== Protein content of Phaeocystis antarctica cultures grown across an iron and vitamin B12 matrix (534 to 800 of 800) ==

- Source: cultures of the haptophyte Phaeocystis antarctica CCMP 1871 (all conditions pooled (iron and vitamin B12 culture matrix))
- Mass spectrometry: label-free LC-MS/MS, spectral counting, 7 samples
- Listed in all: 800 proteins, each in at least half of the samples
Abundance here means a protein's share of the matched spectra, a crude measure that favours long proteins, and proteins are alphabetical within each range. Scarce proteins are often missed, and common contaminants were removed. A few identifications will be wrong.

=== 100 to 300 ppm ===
gene_name	description
PANT1444_LOCUS10018	Uncharacterized protein
PANT1444_LOCUS10123	cytochrome-b5 reductase
PANT1444_LOCUS1048	Small nuclear ribonucleoprotein Sm D1
PANT1444_LOCUS10620	Uncharacterized protein
PANT1444_LOCUS10759	Nicotinamide phosphoribosyltransferase
PANT1444_LOCUS10800	CSD domain-containing protein
PANT1444_LOCUS10809	Arp2/3 complex 41 kDa subunit
PANT1444_LOCUS10824	Small nuclear ribonucleoprotein G
PANT1444_LOCUS11001	Uncharacterized protein
PANT1444_LOCUS11030	ABC transporter domain-containing protein
PANT1444_LOCUS11090	UBC core domain-containing protein
PANT1444_LOCUS11136	Uncharacterized protein
PANT1444_LOCUS11801	HEAT repeat-containing protein 1
PANT1444_LOCUS11864	FCP1 homology domain-containing protein
PANT1444_LOCUS11974	Aspartate/glutamate/uridylate kinase domain-containing protein
PANT1444_LOCUS12258	Uncharacterized protein
PANT1444_LOCUS1228	NADH:quinone oxidoreductase/Mrp antiporter transmembrane domain-containing protein
PANT1444_LOCUS12293	SLC41A/MgtE integral membrane domain-containing protein
PANT1444_LOCUS1283	Sugar phosphate transporter domain-containing protein
PANT1444_LOCUS12939	Uncharacterized protein
PANT1444_LOCUS12995	RuvB-like helicase
PANT1444_LOCUS13009	DUF1499 domain-containing protein
PANT1444_LOCUS13230	Uncharacterized protein
PANT1444_LOCUS13566	Peptidyl-prolyl cis-trans isomerase
PANT1444_LOCUS13592	J domain-containing protein
PANT1444_LOCUS14002	40S ribosomal protein S15
PANT1444_LOCUS14049	Uncharacterized protein
PANT1444_LOCUS14093	Uncharacterized protein
PANT1444_LOCUS14108	GrpE protein homolog
PANT1444_LOCUS14180	prolyl aminopeptidase
PANT1444_LOCUS14181	Uncharacterized protein
PANT1444_LOCUS14304	Nuclear migration protein nudC
PANT1444_LOCUS14347	Uncharacterized protein
PANT1444_LOCUS14358	Mitochondrial carrier protein
PANT1444_LOCUS14416	Leishmanolysin
PANT1444_LOCUS14449	Sugar phosphate transporter domain-containing protein
PANT1444_LOCUS15233	Vacuolar iron transporter 1.1
PANT1444_LOCUS15777	Helicase ATP-binding domain-containing protein
PANT1444_LOCUS15778	Helicase ATP-binding domain-containing protein
PANT1444_LOCUS16138	Uncharacterized protein
PANT1444_LOCUS1615	RanBP2-type domain-containing protein
PANT1444_LOCUS16230	Uncharacterized protein
PANT1444_LOCUS16338	Uncharacterized protein
PANT1444_LOCUS16746	Peptidase S9 prolyl oligopeptidase catalytic domain-containing protein
PANT1444_LOCUS16818	NAD(P)-binding domain-containing protein
PANT1444_LOCUS1735	GS catalytic domain-containing protein
PANT1444_LOCUS17356	Thioredoxin domain-containing protein
PANT1444_LOCUS17875	Uncharacterized protein
PANT1444_LOCUS18352	Uncharacterized protein
PANT1444_LOCUS18540	histone deacetylase
PANT1444_LOCUS1855	carbamoyl-phosphate synthase (glutamine-hydrolyzing)
PANT1444_LOCUS18586	Beta'-coat protein
PANT1444_LOCUS18593	Uncharacterized protein
PANT1444_LOCUS1867	Uncharacterized protein
PANT1444_LOCUS18701	RRM domain-containing protein
PANT1444_LOCUS1871	Carbamoyl-phosphate synthase small subunit N-terminal domain-containing protein
PANT1444_LOCUS188	ArsA/GET3 Anion-transporting ATPase-like domain-containing protein
PANT1444_LOCUS18844	Next to BRCA1 central domain-containing protein
PANT1444_LOCUS18990	Thiamine pyrophosphate enzyme TPP-binding domain-containing protein
PANT1444_LOCUS19030	Helicase C-terminal domain-containing protein
PANT1444_LOCUS19123	Calponin-homology (CH) domain-containing protein
PANT1444_LOCUS19370	Cell division cycle 5-like protein
PANT1444_LOCUS19391	Uncharacterized protein
PANT1444_LOCUS19463	Protein xylosyltransferase
PANT1444_LOCUS19494	CTP synthase
PANT1444_LOCUS19596	Acyl-coenzyme A dehydrogenase
PANT1444_LOCUS20004	UTP-monosaccharide-1-phosphate uridylyltransferase
PANT1444_LOCUS20088	Glutaredoxin domain-containing protein
PANT1444_LOCUS20296	Translation initiation factor IF2/IF5 domain-containing protein
PANT1444_LOCUS20387	Uncharacterized protein
PANT1444_LOCUS20538	Amino acid transporter transmembrane domain-containing protein
PANT1444_LOCUS20710	Uncharacterized protein
PANT1444_LOCUS20883	26S proteasome non-ATPase regulatory subunit 1/RPN2 N-terminal domain-containing protein
PANT1444_LOCUS20890	Pyruvate dehydrogenase E1 component subunit alpha
PANT1444_LOCUS21541	HECT-type E3 ubiquitin transferase
PANT1444_LOCUS21585	Uncharacterized protein
PANT1444_LOCUS21602	Ketosynthase family 3 (KS3) domain-containing protein
PANT1444_LOCUS21626	Mitochondrial carrier protein
PANT1444_LOCUS21722	Small nuclear ribonucleoprotein Sm D3
PANT1444_LOCUS21774	W2 domain-containing protein
PANT1444_LOCUS2189	Transmembrane 9 superfamily member
PANT1444_LOCUS21898	Uncharacterized protein
PANT1444_LOCUS21995	Protein translocase subunit SecA
PANT1444_LOCUS2478	PCI domain-containing protein
PANT1444_LOCUS2708	RNA helicase
PANT1444_LOCUS2749	Uncharacterized protein
PANT1444_LOCUS2841	Uncharacterized protein
PANT1444_LOCUS2949	RRM domain-containing protein
PANT1444_LOCUS2953	Uncharacterized protein
PANT1444_LOCUS3009	Calponin-homology (CH) domain-containing protein
PANT1444_LOCUS3138	LamG domain-containing protein
PANT1444_LOCUS3289	Nitrate/nitrite transporter
PANT1444_LOCUS364	Argininosuccinate lyase
PANT1444_LOCUS3711	Pyruvate carboxylase
PANT1444_LOCUS3808	RING-type E3 ubiquitin transferase
PANT1444_LOCUS3887	leucine--tRNA ligase
PANT1444_LOCUS3992	Beta-ketoacyl synthase C-terminal domain-containing protein
PANT1444_LOCUS3997	Uncharacterized protein
PANT1444_LOCUS4330	Peptidyl-prolyl cis-trans isomerase
PANT1444_LOCUS457	Elongation factor Tu
PANT1444_LOCUS4968	phosphoglycerate mutase (2,3-diphosphoglycerate-independent)
PANT1444_LOCUS517	Peptidase M1 leukotriene A4 hydrolase/aminopeptidase C-terminal domain-containing protein
PANT1444_LOCUS5220	6-pyruvoyltetrahydropterin synthase
PANT1444_LOCUS5239	CSD domain-containing protein
PANT1444_LOCUS5269	HTH La-type RNA-binding domain-containing protein
PANT1444_LOCUS5322	Uncharacterized protein
PANT1444_LOCUS533	Uncharacterized protein
PANT1444_LOCUS581	Aminopeptidase N-like N-terminal domain-containing protein
PANT1444_LOCUS6113	Uncharacterized protein
PANT1444_LOCUS6240	2-oxoacid dehydrogenase acyltransferase catalytic domain-containing protein
PANT1444_LOCUS635	Clathrin/coatomer adaptor adaptin-like N-terminal domain-containing protein
PANT1444_LOCUS6388	Ribosome recycling factor domain-containing protein
PANT1444_LOCUS6864	Endoplasmic reticulum resident protein 29 C-terminal domain-containing protein
PANT1444_LOCUS7070	Uncharacterized protein
PANT1444_LOCUS7241	tyrosine--tRNA ligase
PANT1444_LOCUS7913	Uncharacterized protein
PANT1444_LOCUS8066	AAA+ ATPase domain-containing protein
PANT1444_LOCUS8085	Uncharacterized protein
PANT1444_LOCUS8222	Uncharacterized protein
PANT1444_LOCUS8354	Protein kinase domain-containing protein
PANT1444_LOCUS8519	VDE lipocalin domain-containing protein
PANT1444_LOCUS8549	Heat shock protein 70
PANT1444_LOCUS8725	Glutamate-1-semialdehyde 2,1-aminomutase
PANT1444_LOCUS8774	valine--tRNA ligase
PANT1444_LOCUS8944	Uncharacterized protein
PANT1444_LOCUS9047	tRNA-binding domain-containing protein
PANT1444_LOCUS9090	Chlorophyll a-b binding protein, chloroplastic
PANT1444_LOCUS9136	peptidylprolyl isomerase
PANT1444_LOCUS9254	26S proteasome non-ATPase regulatory subunit RPN1 C-terminal domain-containing protein
PANT1444_LOCUS93	S1 motif domain-containing protein
PANT1444_LOCUS9599	Sugar phosphate transporter domain-containing protein
rpl14	Ribosomal protein L14
rps18	Ribosomal protein S18
secA	Protein translocase subunit SecA

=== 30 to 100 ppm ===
gene_name	protein_name
PANT1444_LOCUS10270	Glutamyl/glutaminyl-tRNA synthetase class Ib catalytic domain-containing protein
PANT1444_LOCUS10316	Cysteinyl-tRNA ligase anticodon binding domain-containing protein
PANT1444_LOCUS10575	Uncharacterized protein
PANT1444_LOCUS10860	NADH-quinone oxidoreductase subunit D domain-containing protein
PANT1444_LOCUS1092	Thioredoxin domain-containing protein
PANT1444_LOCUS10976	Uncharacterized protein
PANT1444_LOCUS11470	TauD/TfdA-like domain-containing protein
PANT1444_LOCUS11572	NADH:ubiquinone oxidoreductase 30kDa subunit domain-containing protein
PANT1444_LOCUS11736	GTPase Der
PANT1444_LOCUS11892	SEC63 domain-containing protein
PANT1444_LOCUS11979	Cysteinyl-tRNA synthetase class Ia DALR domain-containing protein
PANT1444_LOCUS12084	Cyclic nucleotide-binding domain-containing protein
PANT1444_LOCUS12319	Uncharacterized protein
PANT1444_LOCUS12470	SHSP domain-containing protein
PANT1444_LOCUS12925	CCR4-NOT transcription complex subunit 10
PANT1444_LOCUS13204	Ataxin 2 SM domain-containing protein
PANT1444_LOCUS13242	glycylpeptide N-tetradecanoyltransferase
PANT1444_LOCUS13276	Uncharacterized protein
PANT1444_LOCUS1333	PDZ domain-containing protein
PANT1444_LOCUS13378	Uncharacterized protein
PANT1444_LOCUS13568	NADH dehydrogenase [ubiquinone] iron-sulfur protein 4, mitochondrial
PANT1444_LOCUS1382	Thioredoxin domain-containing protein
PANT1444_LOCUS13896	PUA domain-containing protein
PANT1444_LOCUS14032	WW domain-containing protein
PANT1444_LOCUS14090	GYF domain-containing protein
PANT1444_LOCUS14766	Gfo/Idh/MocA-like oxidoreductase N-terminal domain-containing protein
PANT1444_LOCUS15775	SEC63 domain-containing protein
PANT1444_LOCUS16031	DNA-directed RNA polymerase subunit
PANT1444_LOCUS16043	Uncharacterized protein
PANT1444_LOCUS16223	ABC transporter domain-containing protein
PANT1444_LOCUS16322	(d)CMP kinase
PANT1444_LOCUS16556	Eukaryotic translation initiation factor 2A
PANT1444_LOCUS16650	PCI domain-containing protein
PANT1444_LOCUS1679	asparagine--tRNA ligase
PANT1444_LOCUS16819	Nucleoplasmin-like domain-containing protein
PANT1444_LOCUS1684	PDZ domain-containing protein
PANT1444_LOCUS16849	non-specific serine/threonine protein kinase
PANT1444_LOCUS16880	peptide-methionine (S)-S-oxide reductase
PANT1444_LOCUS17180	Uncharacterized protein
PANT1444_LOCUS1720	Uncharacterized protein
PANT1444_LOCUS17217	Clathrin/coatomer adaptor adaptin-like N-terminal domain-containing protein
PANT1444_LOCUS17316	cysteine desulfurase
PANT1444_LOCUS17443	Peptidase S49 N-terminal proteobacteria domain-containing protein
PANT1444_LOCUS17502	ABC-2 type transporter transmembrane domain-containing protein
PANT1444_LOCUS17644	TOG domain-containing protein
PANT1444_LOCUS17877	ER membrane protein complex subunit 1
PANT1444_LOCUS17960	Uncharacterized protein
PANT1444_LOCUS18227	Cell growth-regulating nucleolar protein-like winged helix domain-containing protein
PANT1444_LOCUS18410	V-type proton ATPase subunit D
PANT1444_LOCUS18548	GS catalytic domain-containing protein
PANT1444_LOCUS18745	inorganic diphosphatase
PANT1444_LOCUS18924	Uncharacterized protein
PANT1444_LOCUS1895	S1 motif domain-containing protein
PANT1444_LOCUS18969	UDP-glucose 4-epimerase
PANT1444_LOCUS19038	RNA helicase
PANT1444_LOCUS19062	2-oxoisovalerate dehydrogenase subunit alpha
PANT1444_LOCUS19099	Uncharacterized protein
PANT1444_LOCUS19304	very-long-chain (3R)-3-hydroxyacyl-CoA dehydratase
PANT1444_LOCUS19388	Chlorophyll a-b binding protein, chloroplastic
PANT1444_LOCUS19602	Uncharacterized protein
PANT1444_LOCUS19736	Peptidase S9 prolyl oligopeptidase catalytic domain-containing protein
PANT1444_LOCUS19748	Dipeptidylpeptidase IV N-terminal domain-containing protein
PANT1444_LOCUS19932	EF-hand domain-containing protein 1
PANT1444_LOCUS19988	Pyruvate kinase
PANT1444_LOCUS20032	CHRD domain-containing protein
PANT1444_LOCUS20071	cGMP-dependent protein kinase
PANT1444_LOCUS20107	Uncharacterized protein
PANT1444_LOCUS20269	Glutathione transferase
PANT1444_LOCUS20475	Uncharacterized protein
PANT1444_LOCUS20515	EF-hand domain-containing protein
PANT1444_LOCUS20778	Amine oxidase
PANT1444_LOCUS2131	Eukaryotic translation initiation factor 3 subunit C N-terminal domain-containing protein
PANT1444_LOCUS21376	Uncharacterized protein
PANT1444_LOCUS21489	indole-3-glycerol-phosphate synthase
PANT1444_LOCUS21913	UBC core domain-containing protein
PANT1444_LOCUS21979	Inosine-5'-monophosphate dehydrogenase
PANT1444_LOCUS22063	Uncharacterized protein
PANT1444_LOCUS22135	MPN domain-containing protein
PANT1444_LOCUS2283	Glucose-6-phosphate 1-dehydrogenase
PANT1444_LOCUS2331	Uncharacterized protein
PANT1444_LOCUS2469	Pyruvate phosphate dikinase AMP/ATP-binding domain-containing protein
PANT1444_LOCUS252	Uncharacterized protein
PANT1444_LOCUS2662	Uncharacterized protein
PANT1444_LOCUS2942	RRM domain-containing protein
PANT1444_LOCUS3123	protein disulfide-isomerase
PANT1444_LOCUS3180	Glutamate synthase domain-containing protein
PANT1444_LOCUS3506	Uncharacterized protein
PANT1444_LOCUS3705	50S ribosomal protein L27, chloroplastic
PANT1444_LOCUS377	WD repeat-containing protein 92
PANT1444_LOCUS38	Uncharacterized protein
PANT1444_LOCUS3875	leucine--tRNA ligase
PANT1444_LOCUS3929	Uncharacterized protein
PANT1444_LOCUS3946	aspartate--tRNA ligase
PANT1444_LOCUS4193	Mago nashi
PANT1444_LOCUS4570	Uncharacterized protein
PANT1444_LOCUS481	Uncharacterized protein
PANT1444_LOCUS4849	Arsenite methyltransferase
PANT1444_LOCUS4918	K Homology domain-containing protein
PANT1444_LOCUS5009	Enoyl reductase (ER) domain-containing protein
PANT1444_LOCUS5199	Peptidase M16C associated domain-containing protein
PANT1444_LOCUS5362	EF-hand domain-containing protein
PANT1444_LOCUS6108	Thioredoxin domain-containing protein
PANT1444_LOCUS6146	EF-hand domain-containing protein
PANT1444_LOCUS6257	Protein SEC13 homolog
PANT1444_LOCUS6601	Homoserine dehydrogenase
PANT1444_LOCUS6979	HMG box domain-containing protein
PANT1444_LOCUS7040	Uncharacterized protein
PANT1444_LOCUS7094	enoyl-CoA hydratase
PANT1444_LOCUS7452	Peptidase M14 domain-containing protein
PANT1444_LOCUS7479	Protoporphyrinogen oxidase
PANT1444_LOCUS7520	Uncharacterized protein
PANT1444_LOCUS7650	Uncharacterized protein
PANT1444_LOCUS7697	UTP--glucose-1-phosphate uridylyltransferase
PANT1444_LOCUS7711	Pre-mRNA processing factor 4 (PRP4)-like domain-containing protein
PANT1444_LOCUS8038	Peptidase M41 FtsH extracellular domain-containing protein
PANT1444_LOCUS8074	UBP-type domain-containing protein
PANT1444_LOCUS8176	V-type proton ATPase subunit a
PANT1444_LOCUS8352	Protein transport protein SEC23
PANT1444_LOCUS8403	Uncharacterized protein
PANT1444_LOCUS8429	Uncharacterized protein
PANT1444_LOCUS8522	Uncharacterized protein
PANT1444_LOCUS8771	Acyl-[acyl-carrier-protein] desaturase
PANT1444_LOCUS8907	Uncharacterized protein
PANT1444_LOCUS9029	WHEP-TRS domain-containing protein
PANT1444_LOCUS9284	Prefoldin subunit 5
PANT1444_LOCUS9349	Uncharacterized protein
PANT1444_LOCUS9384	GST N-terminal domain-containing protein
PANT1444_LOCUS9775	cGMP-dependent protein kinase
PANT1444_LOCUS991	PCI domain-containing protein
rpl27	Large ribosomal subunit protein bL27c
rpoC1	DNA-directed RNA polymerase subunit gamma
rps19	Small ribosomal subunit protein uS19c
ycf24	Putative ABC transporter